Title: P5cr (Pyrroline-5-carboxylate reductase), Drosophila melanogaster [Q9V3F8]

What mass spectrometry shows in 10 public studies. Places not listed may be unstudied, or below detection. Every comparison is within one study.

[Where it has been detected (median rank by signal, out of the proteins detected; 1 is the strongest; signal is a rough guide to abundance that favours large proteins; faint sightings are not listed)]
- head | rank 1500 of 5300 (3 studies, 850 to 1700)
- whole body | rank 1500 of 4900 (2 studies, 1300 to 1600)
- larva | rank 1700 of 5100 (2 studies, 1100 to 2200)
- prepupa | rank 2000 of 6900 (1 study)
- testis | rank 2100 of 5700 (1 study)
- S2R+ cells | rank 2400 of 4200 (1 study)

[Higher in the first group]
- dissected guts of adult male Drosophila melanogaster; P. entomophila infection (16 h) vs uninfected: 1.6x (n=5)
- dissected guts of adult female Drosophila melanogaster; P. entomophila infection (16 h) vs uninfected: 4.3x (n=5)
- indirect flight muscles of adult Drosophila melanogaster; salm knockdown vs wild type: 2.3x (n=2)